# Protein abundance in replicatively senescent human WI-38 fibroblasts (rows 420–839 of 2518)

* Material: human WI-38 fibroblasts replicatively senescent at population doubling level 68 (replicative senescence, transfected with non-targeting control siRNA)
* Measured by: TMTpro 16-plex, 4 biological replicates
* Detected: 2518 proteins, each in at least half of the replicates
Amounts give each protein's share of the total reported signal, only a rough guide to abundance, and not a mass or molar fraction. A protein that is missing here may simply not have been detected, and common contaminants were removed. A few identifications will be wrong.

420. PTGR1 – Prostaglandin reductase 1: 0.047%
421. HARS1 – Histidine--tRNA ligase, cytoplasmic: 0.047%
422. VDAC3 – Non-selective voltage-gated ion channel VDAC3: 0.047%
423. PRKDC – DNA-dependent protein kinase catalytic subunit: 0.047%
424. UQCRC2 – Cytochrome b-c1 complex subunit 2, mitochondrial: 0.047%
425. USO1 – General vesicular transport factor p115: 0.047%
426. EIF2S1 – Eukaryotic translation initiation factor 2 subunit 1: 0.047%
427. PGM1 – Phosphoglucomutase-1: 0.047%
428. COL6A1 – Collagen alpha-1(VI) chain: 0.047%
429. PSMD13 – 26S proteasome non-ATPase regulatory subunit 13: 0.047%
430. TMOD2 – Tropomodulin-2: 0.047%
431. RHOA – Transforming protein RhoA: 0.047%
432. DLST – Dihydrolipoyllysine-residue succinyltransferase component of 2-oxoglutarate dehydrogenase complex, mitochondrial: 0.046%
433. USP5 – Ubiquitin carboxyl-terminal hydrolase 5: 0.046%
434. RPS11 – Small ribosomal subunit protein uS17: 0.046%
435. RAB10 – Ras-related protein Rab-10: 0.046%
436. SFPQ – Splicing factor, proline- and glutamine-rich: 0.046%
437. EPB41L2 – Band 4.1-like protein 2: 0.046%
438. STRAP – Serine-threonine kinase receptor-associated protein: 0.046%
439. CORO1B – Coronin-1B: 0.046%
440. EIF2S2 – Eukaryotic translation initiation factor 2 subunit 2: 0.045%
441. DDAH1 – N(G),N(G)-dimethylarginine dimethylaminohydrolase 1: 0.045%
442. PPP1R12A – Protein phosphatase 1 regulatory subunit 12A: 0.045%
443. FERMT2 – Fermitin family homolog 2: 0.045%
444. CAPG – Macrophage-capping protein: 0.045%
445. UAP1 – UDP-N-acetylhexosamine pyrophosphorylase: 0.045%
446. AKR1C1 – Aldo-keto reductase family 1 member C1: 0.044%
447. PSMA5 – Proteasome subunit alpha type-5: 0.044%
448. PSMA6 – Proteasome subunit alpha type-6: 0.044%
449. REEP5 – Receptor expression-enhancing protein 5: 0.044%
450. SEC23A – Protein transport protein Sec23A: 0.044%
451. ERGIC1 – Endoplasmic reticulum-Golgi intermediate compartment protein 1: 0.044%
452. HLA-A – HLA class I histocompatibility antigen, A alpha chain: 0.043%
453. DSP – Desmoplakin: 0.043%
454. ARPC1A – Actin-related protein 2/3 complex subunit 1A: 0.043%
455. RPL9 – Large ribosomal subunit protein uL6: 0.043%
456. EIF2S3 – Eukaryotic translation initiation factor 2 subunit 3: 0.043%
457. TWF1 – Twinfilin-1: 0.043%
458. PSMC2 – 26S proteasome regulatory subunit 7: 0.043%
459. EIF3C – Eukaryotic translation initiation factor 3 subunit C: 0.043%
460. RPS23 – Small ribosomal subunit protein uS12: 0.043%
461. PLOD3 – Multifunctional procollagen lysine hydroxylase and glycosyltransferase LH3: 0.043%
462. PSMC4 – 26S proteasome regulatory subunit 6B: 0.043%
463. PFKL – ATP-dependent 6-phosphofructokinase, liver type: 0.043%
464. RPS15A – Small ribosomal subunit protein uS8: 0.043%
465. ETFB – Electron transfer flavoprotein subunit beta: 0.043%
466. ETF1 – Eukaryotic peptide chain release factor subunit 1: 0.043%
467. GDI1 – Rab GDP dissociation inhibitor alpha: 0.042%
468. VAPA – Vesicle-associated membrane protein-associated protein A: 0.042%
469. KLC1 – Kinesin light chain 1: 0.042%
470. RTCB – RNA-splicing ligase RtcB homolog: 0.042%
471. FLOT1 – Flotillin-1: 0.042%
472. ACOT7 – Cytosolic acyl coenzyme A thioester hydrolase: 0.042%
473. STT3A – Dolichyl-diphosphooligosaccharide--protein glycosyltransferase subunit STT3A: 0.042%
474. POSTN – Periostin: 0.041%
475. ACAT1 – Acetyl-CoA acetyltransferase, mitochondrial: 0.041%
476. RPS18 – Small ribosomal subunit protein uS13: 0.041%
477. DNM2 – Dynamin-2: 0.041%
478. PDLIM5 – PDZ and LIM domain protein 5: 0.041%
479. TMED2 – Transmembrane emp24 domain-containing protein 2: 0.041%
480. CLIP1 – CAP-Gly domain-containing linker protein 1: 0.041%
481. SLC16A3 – Monocarboxylate transporter 4: 0.041%
482. SCP2 – Sterol carrier protein 2: 0.041%
483. CTNNA1 – Catenin alpha-1: 0.04%
484. SEC22B – Vesicle-trafficking protein SEC22b: 0.04%
485. RCN1 – Reticulocalbin-1: 0.04%
486. PAFAH1B1 – Platelet-activating factor acetylhydrolase IB subunit beta: 0.04%
487. PABPC4 – Polyadenylate-binding protein 4: 0.04%
488. HNRNPUL2 – Heterogeneous nuclear ribonucleoprotein U-like protein 2: 0.04%
489. LASP1 – LIM and SH3 domain protein 1: 0.04%
490. RIGI – Antiviral innate immune response receptor RIG-I: 0.04%
491. FHL1 – Four and a half LIM domains protein 1: 0.04%
492. ECHS1 – Enoyl-CoA hydratase, mitochondrial: 0.04%
493. LTA4H – Leukotriene A-4 hydrolase: 0.039%
494. MPRIP – Myosin phosphatase Rho-interacting protein: 0.039%
495. PSMC5 – 26S proteasome regulatory subunit 8: 0.039%
496. MLEC – Malectin: 0.039%
497. CARS1 – Cysteine--tRNA ligase, cytoplasmic: 0.039%
498. AKAP12 – A-kinase anchor protein 12: 0.039%
499. RBMX – RNA-binding motif protein, X chromosome: 0.039%
500. NAMPT – Nicotinamide phosphoribosyltransferase: 0.039%
501. UACA – Uveal autoantigen with coiled-coil domains and ankyrin repeats: 0.039%
502. SAR1A – Small COPII coat GTPase SAR1A: 0.039%
503. PRKAR1A – cAMP-dependent protein kinase type I-alpha regulatory subunit: 0.039%
504. TXN – Thioredoxin: 0.039%
505. PGM3 – Phosphoacetylglucosamine mutase: 0.038%
506. EIF3L – Eukaryotic translation initiation factor 3 subunit L: 0.038%
507. HMGB1 – High mobility group protein B1: 0.038%
508. IARS1 – Isoleucine--tRNA ligase, cytoplasmic: 0.038%
509. ATP6V1A – V-type proton ATPase catalytic subunit A: 0.038%
510. COL6A2 – Collagen alpha-2(VI) chain: 0.038%
511. MYO1B – Unconventional myosin-Ib: 0.038%
512. TPT1 – Translationally-controlled tumor protein: 0.038%
513. SDHA – Succinate dehydrogenase [ubiquinone] flavoprotein subunit, mitochondrial: 0.038%
514. GSTM2 – Glutathione S-transferase Mu 2: 0.038%
515. UTRN – Utrophin: 0.038%
516. ATP5F1C – ATP synthase F(1) complex subunit gamma, mitochondrial: 0.038%
517. GNS – N-acetylglucosamine-6-sulfatase: 0.038%
518. UBE2N – Ubiquitin-conjugating enzyme E2 N: 0.038%
519. NANS – N-acetylneuraminate-9-phosphate synthase: 0.037%
520. ILF2 – Interleukin enhancer-binding factor 2: 0.037%
521. DHX9 – ATP-dependent RNA helicase A: 0.037%
522. TOP1 – DNA topoisomerase 1: 0.037%
523. ALDH9A1 – 4-trimethylaminobutyraldehyde dehydrogenase: 0.037%
524. VASP – Vasodilator-stimulated phosphoprotein: 0.037%
525. PSMD12 – 26S proteasome non-ATPase regulatory subunit 12: 0.037%
526. TUBA4A – Tubulin alpha-4A chain: 0.037%
527. LAMP1 – Lysosome-associated membrane glycoprotein 1: 0.037%
528. EIF2AK2 – Interferon-induced, double-stranded RNA-activated protein kinase: 0.037%
529. GSS – Glutathione synthetase: 0.037%
530. RPS13 – Small ribosomal subunit protein uS15: 0.037%
531. TRIM25 – E3 ubiquitin/ISG15 ligase TRIM25: 0.037%
532. PML – Protein PML: 0.037%
533. AARS1 – Alanine--tRNA ligase, cytoplasmic: 0.037%
534. ATP6V1B2 – V-type proton ATPase subunit B, brain isoform: 0.037%
535. ALCAM – CD166 antigen: 0.036%
536. FBLN1 – Fibulin-1: 0.036%
537. RRAS2 – Ras-related protein R-Ras2: 0.036%
538. H1-5 – Histone H1.5: 0.036%
539. TUBA1A – Tubulin alpha-1A chain: 0.036%
540. BLVRA – Biliverdin reductase A: 0.036%
541. HNRNPH1 – Heterogeneous nuclear ribonucleoprotein H: 0.036%
542. ATP5PO – ATP synthase peripheral stalk subunit OSCP, mitochondrial: 0.036%
543. DPP3 – Dipeptidyl peptidase 3: 0.036%
544. MOGS – Mannosyl-oligosaccharide glucosidase: 0.036%
545. TMOD3 – Tropomodulin-3: 0.036%
546. RPL35A – Large ribosomal subunit protein eL33: 0.036%
547. TJP1 – Tight junction protein 1: 0.036%
548. NONO – Non-POU domain-containing octamer-binding protein: 0.035%
549. RPL18 – Large ribosomal subunit protein eL18: 0.035%
550. ATAD3A – ATPase family AAA domain-containing protein 3A: 0.035%
551. HEXA – Beta-hexosaminidase subunit alpha: 0.035%
552. HSPB6 – Heat shock protein beta-6: 0.035%
553. DBNL – Drebrin-like protein: 0.035%
554. H2AX – Histone H2AX: 0.035%
555. ITGA5 – Integrin alpha-5: 0.035%
556. AK1 – Adenylate kinase isoenzyme 1: 0.035%
557. PRDX3 – Thioredoxin-dependent peroxide reductase, mitochondrial: 0.035%
558. LRPPRC – Leucine-rich PPR motif-containing protein, mitochondrial: 0.035%
559. NARS1 – Asparagine--tRNA ligase, cytoplasmic: 0.035%
560. CTPS1 – CTP synthase 1: 0.035%
561. FLII – Protein flightless-1 homolog: 0.035%
562. ARL6IP5 – PRA1 family protein 3: 0.035%
563. PRKAR2A – cAMP-dependent protein kinase type II-alpha regulatory subunit: 0.035%
564. GYG1 – Glycogenin-1: 0.035%
565. PSMD6 – 26S proteasome non-ATPase regulatory subunit 6: 0.035%
566. IGF2BP1 – Insulin-like growth factor 2 mRNA-binding protein 1: 0.035%
567. ABCE1 – ATP-binding cassette sub-family E member 1: 0.035%
568. NAPA – Alpha-soluble NSF attachment protein: 0.035%
569. SLC3A2 – Amino acid transporter heavy chain SLC3A2: 0.035%
570. TARS1 – Threonine--tRNA ligase 1, cytoplasmic: 0.035%
571. RPS6 – Small ribosomal subunit protein eS6: 0.034%
572. COL3A1 – Collagen alpha-1(III) chain: 0.034%
573. EIF5B – Eukaryotic translation initiation factor 5B: 0.034%
574. MAP2K2 – Dual specificity mitogen-activated protein kinase kinase 2: 0.034%
575. EEF1B2 – Elongation factor 1-beta: 0.034%
576. ETFA – Electron transfer flavoprotein subunit alpha, mitochondrial: 0.034%
577. PGLS – 6-phosphogluconolactonase: 0.034%
578. PRMT1 – Protein arginine N-methyltransferase 1: 0.034%
579. FARSB – Phenylalanine--tRNA ligase beta subunit: 0.034%
580. SHMT2 – Serine hydroxymethyltransferase, mitochondrial: 0.033%
581. CCN1 – CCN family member 1: 0.033%
582. LGALS3 – Galectin-3: 0.033%
583. CNP – 2',3'-cyclic-nucleotide 3'-phosphodiesterase: 0.033%
584. SP100 – Nuclear autoantigen Sp-100: 0.033%
585. RSU1 – Ras suppressor protein 1: 0.033%
586. HLA-C – HLA class I histocompatibility antigen, C alpha chain: 0.033%
587. PSMB3 – Proteasome subunit beta type-3: 0.033%
588. RANGAP1 – Ran GTPase-activating protein 1: 0.033%
589. MTHFD1 – C-1-tetrahydrofolate synthase, cytoplasmic: 0.033%
590. TMED7 – Transmembrane emp24 domain-containing protein 7: 0.033%
591. CYB5R1 – NADH-cytochrome b5 reductase 1: 0.033%
592. SERPINB1 – Leukocyte elastase inhibitor: 0.032%
593. SPCS2 – Signal peptidase complex subunit 2: 0.032%
594. PAPSS2 – Bifunctional 3'-phosphoadenosine 5'-phosphosulfate synthase 2: 0.032%
595. ATIC – Bifunctional purine biosynthesis protein ATIC: 0.032%
596. PA2G4 – Proliferation-associated protein 2G4: 0.032%
597. TOR1AIP1 – Torsin-1A-interacting protein 1: 0.032%
598. USP14 – Ubiquitin carboxyl-terminal hydrolase 14: 0.032%
599. TAF15 – TATA-binding protein-associated factor 2N: 0.032%
600. ZYX – Zyxin: 0.032%
601. PTPN1 – Tyrosine-protein phosphatase non-receptor type 1: 0.032%
602. GSPT1 – Eukaryotic peptide chain release factor GTP-binding subunit ERF3A: 0.032%
603. PAK2 – Serine/threonine-protein kinase PAK 2: 0.032%
604. ANXA3 – Annexin A3: 0.032%
605. MARS1 – Methionine--tRNA ligase, cytoplasmic: 0.032%
606. PEBP1 – Phosphatidylethanolamine-binding protein 1: 0.032%
607. RUVBL2 – RuvB-like 2: 0.032%
608. NCEH1 – Neutral cholesterol ester hydrolase 1: 0.032%
609. FLOT2 – Flotillin-2: 0.032%
610. CAT – Catalase: 0.031%
611. RPL18A – Large ribosomal subunit protein eL20: 0.031%
612. RPS14 – Small ribosomal subunit protein uS11: 0.031%
613. SURF4 – Surfeit locus protein 4: 0.031%
614. HNRNPR – Heterogeneous nuclear ribonucleoprotein R: 0.031%
615. NQO1 – NAD(P)H dehydrogenase [quinone] 1: 0.031%
616. SET – Protein SET: 0.031%
617. GCN1 – Stalled ribosome sensor GCN1: 0.031%
618. AIMP1 – Aminoacyl tRNA synthase complex-interacting multifunctional protein 1: 0.031%
619. IFIT2 – Interferon-induced protein with tetratricopeptide repeats 2: 0.031%
620. SNRPA – U1 small nuclear ribonucleoprotein A: 0.031%
621. RPL12 – Large ribosomal subunit protein uL11: 0.031%
622. PDE5A – cGMP-specific 3',5'-cyclic phosphodiesterase: 0.031%
623. COPE – Coatomer subunit epsilon: 0.03%
624. LAMP2 – Lysosome-associated membrane glycoprotein 2: 0.03%
625. CAPZA2 – F-actin-capping protein subunit alpha-2: 0.03%
626. PTGS1 – Prostaglandin G/H synthase 1: 0.03%
627. EIF5 – Eukaryotic translation initiation factor 5: 0.03%
628. RAB1B – Ras-related protein Rab-1B: 0.03%
629. PDLIM4 – PDZ and LIM domain protein 4: 0.03%
630. ANP32B – Acidic leucine-rich nuclear phosphoprotein 32 family member B: 0.03%
631. GLB1 – Beta-galactosidase: 0.03%
632. P0DOX8 – Immunoglobulin lambda-1 light chain: 0.03%
633. TFG – Protein TFG: 0.029%
634. OLA1 – Obg-like ATPase 1: 0.029%
635. H3-3A – Histone H3.3: 0.029%
636. CPNE1 – Copine-1: 0.029%
637. OGDH – 2-oxoglutarate dehydrogenase complex component E1: 0.029%
638. ABCC1 – Multidrug resistance-associated protein 1: 0.029%
639. PICALM – Phosphatidylinositol-binding clathrin assembly protein: 0.029%
640. SLC25A24 – Mitochondrial adenyl nucleotide antiporter SLC25A24: 0.029%
641. PLBD2 – Putative phospholipase B-like 2: 0.029%
642. TMX1 – Thioredoxin-related transmembrane protein 1: 0.029%
643. ATP5PB – ATP synthase peripheral stalk subunit b, mitochondrial: 0.029%
644. CNDP2 – Cytosolic non-specific dipeptidase: 0.029%
645. DPYSL3 – Dihydropyrimidinase-related protein 3: 0.029%
646. MAT2A – S-adenosylmethionine synthase isoform type-2: 0.029%
647. RPS5 – Small ribosomal subunit protein uS7: 0.029%
648. ROCK2 – Rho-associated protein kinase 2: 0.029%
649. PITRM1 – Presequence protease, mitochondrial: 0.029%
650. SRM – Spermidine synthase: 0.029%
651. TFRC – Transferrin receptor protein 1: 0.028%
652. IGFBP5 – Insulin-like growth factor-binding protein 5: 0.028%
653. VPS29 – Vacuolar protein sorting-associated protein 29: 0.028%
654. YWHAQ – 14-3-3 protein theta: 0.028%
655. COX4I1 – Cytochrome c oxidase subunit 4 isoform 1, mitochondrial: 0.028%
656. PARP4 – Protein mono-ADP-ribosyltransferase PARP4: 0.028%
657. SLC2A1 – Solute carrier family 2, facilitated glucose transporter member 1: 0.028%
658. EIF3H – Eukaryotic translation initiation factor 3 subunit H: 0.028%
659. CD47 – Leukocyte surface antigen CD47: 0.028%
660. LARS1 – Leucine--tRNA ligase, cytoplasmic: 0.028%
661. S100A11 – Protein S100-A11: 0.028%
662. ANXA7 – Annexin A7: 0.028%
663. RAB2A – Ras-related protein Rab-2A: 0.028%
664. MAPRE1 – Microtubule-associated protein RP/EB family member 1: 0.028%
665. HACD3 – Very-long-chain (3R)-3-hydroxyacyl-CoA dehydratase 3: 0.028%
666. FH – Fumarate hydratase, mitochondrial: 0.028%
667. DDB1 – DNA damage-binding protein 1: 0.028%
668. ATP1B3 – Sodium/potassium-transporting ATPase subunit beta-3: 0.027%
669. HSD17B10 – 3-hydroxyacyl-CoA dehydrogenase type-2: 0.027%
670. IARS2 – Isoleucine--tRNA ligase, mitochondrial: 0.027%
671. ATP6V1E1 – V-type proton ATPase subunit E 1: 0.027%
672. H1-0 – Histone H1.0: 0.027%
673. BCAT1 – Branched-chain-amino-acid aminotransferase, cytosolic: 0.027%
674. CCN2 – CCN family member 2: 0.027%
675. NDUFS1 – NADH-ubiquinone oxidoreductase 75 kDa subunit, mitochondrial: 0.027%
676. PITPNB – Phosphatidylinositol transfer protein beta isoform: 0.027%
677. CLEC3B – Tetranectin: 0.027%
678. NAGK – N-acetyl-D-glucosamine kinase: 0.027%
679. LAMB1 – Laminin subunit beta-1: 0.027%
680. RPL10 – Large ribosomal subunit protein uL16: 0.027%
681. CPNE3 – Copine-3: 0.026%
682. NNT – NAD(P) transhydrogenase, mitochondrial: 0.026%
683. RECQL – ATP-dependent DNA helicase Q1: 0.026%
684. SEMA7A – Semaphorin-7A: 0.026%
685. KHDRBS1 – KH domain-containing, RNA-binding, signal transduction-associated protein 1: 0.026%
686. IMPDH2 – Inosine-5'-monophosphate dehydrogenase 2: 0.026%
687. BTF3 – Transcription factor BTF3: 0.026%
688. VARS1 – Valine--tRNA ligase: 0.026%
689. RALY – RNA-binding protein Raly: 0.026%
690. SUCLG1 – Succinate--CoA ligase [ADP/GDP-forming] subunit alpha, mitochondrial: 0.026%
691. FBL – rRNA 2'-O-methyltransferase fibrillarin: 0.025%
692. GBA1 – Lysosomal acid glucosylceramidase: 0.025%
693. AP1B1 – AP-1 complex subunit beta-1: 0.025%
694. GNAS – Guanine nucleotide-binding protein G(s) subunit alpha isoforms XLas: 0.025%
695. STX12 – Syntaxin-12: 0.025%
696. KARS1 – Lysine--tRNA ligase: 0.025%
697. IFI16 – Gamma-interferon-inducible protein 16: 0.025%
698. SCRN1 – Secernin-1: 0.025%
699. EMD – Emerin: 0.025%
700. TRIM28 – Transcription intermediary factor 1-beta: 0.025%
701. TMED9 – Transmembrane emp24 domain-containing protein 9: 0.025%
702. TNPO1 – Transportin-1: 0.025%
703. ADK – Adenosine kinase: 0.025%
704. RUVBL1 – RuvB-like 1: 0.025%
705. ARF6 – ADP-ribosylation factor 6: 0.025%
706. PSMD8 – 26S proteasome non-ATPase regulatory subunit 8: 0.025%
707. STT3B – Dolichyl-diphosphooligosaccharide--protein glycosyltransferase subunit STT3B: 0.025%
708. CTNNB1 – Catenin beta-1: 0.025%
709. GPX8 – Probable glutathione peroxidase 8: 0.025%
710. AP1M1 – AP-1 complex subunit mu-1: 0.025%
711. SNX1 – Sorting nexin-1: 0.025%
712. PAICS – Bifunctional phosphoribosylaminoimidazole carboxylase/phosphoribosylaminoimidazole succinocarboxamide synthetase: 0.025%
713. DDX17 – Probable ATP-dependent RNA helicase DDX17: 0.025%
714. PPP1CB – Serine/threonine-protein phosphatase PP1-beta catalytic subunit: 0.025%
715. CTSK – Cathepsin K: 0.025%
716. CSDE1 – Cold shock domain-containing protein E1: 0.024%
717. IPO5 – Importin-5: 0.024%
718. RPL28 – Large ribosomal subunit protein eL28: 0.024%
719. SNX6 – Sorting nexin-6: 0.024%
720. PSMB1 – Proteasome subunit beta type-1: 0.024%
721. PSME2 – Proteasome activator complex subunit 2: 0.024%
722. NCLN – BOS complex subunit NCLN: 0.024%
723. PLD3 – 5'-3' exonuclease PLD3: 0.024%
724. THY1 – Thy-1 membrane glycoprotein: 0.024%
725. QSOX1 – Sulfhydryl oxidase 1: 0.024%
726. APRT – Adenine phosphoribosyltransferase: 0.024%
727. PDHB – Pyruvate dehydrogenase E1 component subunit beta, mitochondrial: 0.024%
728. CTSA – Lysosomal protective protein: 0.024%
729. NUTF2 – Nuclear transport factor 2: 0.023%
730. NPTN – Neuroplastin: 0.023%
731. DDX19B – ATP-dependent RNA helicase DDX19B: 0.023%
732. SRP72 – Signal recognition particle subunit SRP72: 0.023%
733. MYO18A – Unconventional myosin-XVIIIa: 0.023%
734. RPS12 – Small ribosomal subunit protein eS12: 0.023%
735. HSD17B12 – Very-long-chain 3-oxoacyl-CoA reductase: 0.023%
736. PCBP2 – Poly(rC)-binding protein 2: 0.023%
737. MMP14 – Matrix metalloproteinase-14: 0.023%
738. IDH2 – Isocitrate dehydrogenase [NADP], mitochondrial: 0.023%
739. EMC1 – ER membrane protein complex subunit 1: 0.023%
740. APEH – Acylamino-acid-releasing enzyme: 0.023%
741. TPM2 – Tropomyosin beta chain: 0.023%
742. ME1 – NADP-dependent malic enzyme: 0.023%
743. CRYZ – Quinone oxidoreductase: 0.023%
744. RAB14 – Ras-related protein Rab-14: 0.023%
745. TUBB3 – Tubulin beta-3 chain: 0.023%
746. XPO1 – Exportin-1: 0.023%
747. CRTAP – Cartilage-associated protein: 0.023%
748. GBP1 – Guanylate-binding protein 1: 0.022%
749. GNB1 – Guanine nucleotide-binding protein G(I)/G(S)/G(T) subunit beta-1: 0.022%
750. PSMB4 – Proteasome subunit beta type-4: 0.022%
751. CHCHD3 – MICOS complex subunit MIC19: 0.022%
752. GORASP2 – Golgi reassembly-stacking protein 2: 0.022%
753. EPHX1 – Epoxide hydrolase 1: 0.022%
754. HSPA2 – Heat shock-related 70 kDa protein 2: 0.022%
755. SWAP70 – Switch-associated protein 70: 0.022%
756. PPP2CA – Serine/threonine-protein phosphatase 2A catalytic subunit alpha isoform: 0.022%
757. CAP2 – Adenylyl cyclase-associated protein 2: 0.022%
758. CRYAB – Alpha-crystallin B chain: 0.022%
759. AHSA1 – Activator of 90 kDa heat shock protein ATPase homolog 1: 0.022%
760. UBE2V1 – Ubiquitin-conjugating enzyme E2 variant 1: 0.022%
761. CACYBP – Calcyclin-binding protein: 0.022%
762. NAP1L1 – Nucleosome assembly protein 1-like 1: 0.022%
763. NAP1L4 – Nucleosome assembly protein 1-like 4: 0.022%
764. SGSH – N-sulphoglucosamine sulphohydrolase: 0.022%
765. CTNND1 – Catenin delta-1: 0.022%
766. S100A10 – Protein S100-A10: 0.022%
767. EIF4B – Eukaryotic translation initiation factor 4B: 0.022%
768. HMGCL – Hydroxymethylglutaryl-CoA lyase, mitochondrial: 0.022%
769. SERBP1 – SERPINE1 mRNA-binding protein 1: 0.022%
770. PRKACA – cAMP-dependent protein kinase catalytic subunit alpha: 0.022%
771. CSRP2 – Cysteine and glycine-rich protein 2: 0.022%
772. SF3B3 – Splicing factor 3B subunit 3: 0.022%
773. SEC61A1 – Protein transport protein Sec61 subunit alpha isoform 1: 0.022%
774. APOL2 – Apolipoprotein L2: 0.022%
775. TPP1 – Tripeptidyl-peptidase 1: 0.022%
776. OTUB1 – Ubiquitin thioesterase OTUB1: 0.022%
777. EIF3I – Eukaryotic translation initiation factor 3 subunit I: 0.022%
778. SMS – Spermine synthase: 0.022%
779. XPNPEP1 – Xaa-Pro aminopeptidase 1: 0.022%
780. LAMC1 – Laminin subunit gamma-1: 0.021%
781. DECR1 – 2,4-dienoyl-CoA reductase [(3E)-enoyl-CoA-producing], mitochondrial: 0.021%
782. GPNMB – Transmembrane glycoprotein NMB: 0.021%
783. FAM114A1 – Protein NOXP20: 0.021%
784. TBCB – Tubulin-folding cofactor B: 0.021%
785. PPP3CA – Protein phosphatase 3 catalytic subunit alpha: 0.021%
786. LIMS1 – LIM and senescent cell antigen-like-containing domain protein 1: 0.021%
787. PGRMC2 – Membrane-associated progesterone receptor component 2: 0.021%
788. RAB6A – Ras-related protein Rab-6A: 0.021%
789. ICAM1 – Intercellular adhesion molecule 1: 0.021%
790. CAVIN3 – Caveolae-associated protein 3: 0.021%
791. SRSF4 – Serine/arginine-rich splicing factor 4: 0.021%
792. NDUFA9 – NADH dehydrogenase [ubiquinone] 1 alpha subcomplex subunit 9, mitochondrial: 0.021%
793. EPHA2 – Ephrin type-A receptor 2: 0.021%
794. RALA – Ras-related protein Ral-A: 0.021%
795. S100A9 – Protein S100-A9: 0.021%
796. MT-CO2 – Cytochrome c oxidase subunit 2: 0.021%
797. NDRG1 – Protein NDRG1: 0.021%
798. BLVRB – Flavin reductase (NADPH): 0.021%
799. EML4 – Echinoderm microtubule-associated protein-like 4: 0.021%
800. SSR4 – Translocon-associated protein subunit delta: 0.021%
801. ANGPTL4 – Angiopoietin-related protein 4: 0.021%
802. SUCLG2 – Succinate--CoA ligase [GDP-forming] subunit beta, mitochondrial: 0.021%
803. PARVA – Alpha-parvin: 0.02%
804. CCDC47 – PAT complex subunit CCDC47: 0.02%
805. PXDN – Peroxidasin homolog: 0.02%
806. GRHPR – Glyoxylate reductase/hydroxypyruvate reductase: 0.02%
807. ADD1 – Alpha-adducin: 0.02%
808. AFM – Afamin: 0.02%
809. ALDH1L2 – Mitochondrial 10-formyltetrahydrofolate dehydrogenase: 0.02%
810. F10 – Coagulation factor X: 0.02%
811. FAP – Prolyl endopeptidase FAP: 0.02%
812. ARL8B – ADP-ribosylation factor-like protein 8B: 0.02%
813. RAB11FIP5 – Rab11 family-interacting protein 5: 0.02%
814. ENO2 – Gamma-enolase: 0.02%
815. HP1BP3 – Heterochromatin protein 1-binding protein 3: 0.02%
816. AP1G1 – AP-1 complex subunit gamma-1: 0.02%
817. PACSIN2 – Protein kinase C and casein kinase substrate in neurons protein 2: 0.02%
818. AP3D1 – AP-3 complex subunit delta-1: 0.02%
819. GNA11 – Guanine nucleotide-binding protein subunit alpha-11: 0.02%
820. IGFBP2 – Insulin-like growth factor-binding protein 2: 0.02%
821. GALNT2 – Polypeptide N-acetylgalactosaminyltransferase 2: 0.02%
822. MTDH – Protein LYRIC: 0.02%
823. PSMC6 – 26S proteasome regulatory subunit 10B: 0.02%
824. PSAT1 – Phosphoserine aminotransferase: 0.02%
825. DYNC1I2 – Cytoplasmic dynein 1 intermediate chain 2: 0.02%
826. PDIA5 – Protein disulfide-isomerase A5: 0.02%
827. RAP1GDS1 – Rap1 GTPase-GDP dissociation stimulator 1: 0.02%
828. SLC25A1 – Tricarboxylate transport protein, mitochondrial: 0.02%
829. MBOAT7 – Membrane-bound acylglycerophosphatidylinositol O-acyltransferase MBOAT7: 0.02%
830. SAE1 – SUMO-activating enzyme subunit 1: 0.02%
831. EIF4G2 – Eukaryotic translation initiation factor 4 gamma 2: 0.02%
832. RAB3B – Ras-related protein Rab-3B: 0.019%
833. PFN2 – Profilin-2: 0.019%
834. LUM – Lumican: 0.019%
835. GLRX3 – Glutaredoxin-3: 0.019%
836. COPS2 – COP9 signalosome complex subunit 2: 0.019%
837. GSTK1 – Glutathione S-transferase kappa 1: 0.019%
838. SPARC – SPARC: 0.019%
839. RPL19 – Large ribosomal subunit protein eL19: 0.019%